## Bos taurus PPP2R5C (Serine/threonine-protein phosphatase 2A 56 kDa regulatory subunit) [A0A3Q1LPJ3]

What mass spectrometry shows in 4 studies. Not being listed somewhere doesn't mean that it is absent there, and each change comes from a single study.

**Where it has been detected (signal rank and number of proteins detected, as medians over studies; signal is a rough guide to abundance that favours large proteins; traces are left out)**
granulosa cells — no. 1100 of 4100 (1 study)
sperm — no. 1300 of 2500 (1 study)
submandibular gland — no. 1500 of 3100 (1 study)
kidney — no. 3400 of 5200 (1 study)